**Rattus norvegicus Nphp1 (Nephrocystin-1)**

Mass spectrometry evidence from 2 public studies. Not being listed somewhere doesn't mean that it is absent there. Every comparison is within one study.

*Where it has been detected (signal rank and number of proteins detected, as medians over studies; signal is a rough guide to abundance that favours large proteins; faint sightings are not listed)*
spermatids  rank 2400 of 4200 (1 study)
testis  rank 2800 of 5600 (1 study)
spermatocytes  rank 2700 of 4300 (1 study)

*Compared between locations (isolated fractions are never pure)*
Rattus norvegicus | testis vs kidney | 13-fold higher (n=4)